== anxa7 Annexin in Xenopus tropicalis ==

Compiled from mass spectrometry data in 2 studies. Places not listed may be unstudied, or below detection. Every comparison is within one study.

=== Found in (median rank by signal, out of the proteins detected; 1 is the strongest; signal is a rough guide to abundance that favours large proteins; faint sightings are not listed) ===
- back skin [rank 150 of 2100 (1 study)]
- toe tip [rank 200 of 2300 (1 study)]
- toe tip with claw [rank 230 of 2100 (1 study)]
- embryo [rank 240 of 1900 (1 study)]